Title: NIPSNAP3A (Nipsnap homolog 3A), Bos taurus

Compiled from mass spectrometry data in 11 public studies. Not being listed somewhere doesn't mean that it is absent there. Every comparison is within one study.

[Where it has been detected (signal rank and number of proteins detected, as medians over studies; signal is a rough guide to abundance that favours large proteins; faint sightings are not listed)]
- myoblasts	no. 510 of 4800 (1 study)
- sperm	no. 730 of 1700 (3 studies, 640 to 810)
- kidney	no. 1400 of 5200 (1 study)
- rumen epithelium	no. 1300 of 3000 (1 study)
- granulosa cells	no. 1600 of 4100 (1 study)
- anterior pituitary	no. 1600 of 3800 (1 study)
- testis	no. 2100 of 4400 (1 study)
- arcuate nucleus	no. 2300 of 4300 (1 study)

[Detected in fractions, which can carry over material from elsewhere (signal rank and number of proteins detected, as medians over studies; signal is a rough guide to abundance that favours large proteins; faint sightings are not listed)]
- heart, mitochondria	no. 540 of 3500 (1 study)

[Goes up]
- conventional differentiation medium vs undifferentiated myoblasts in myoblast medium, in primary bovine myoblast lines derived from skeletal muscle and expanded in culture: 1.7× (n=2)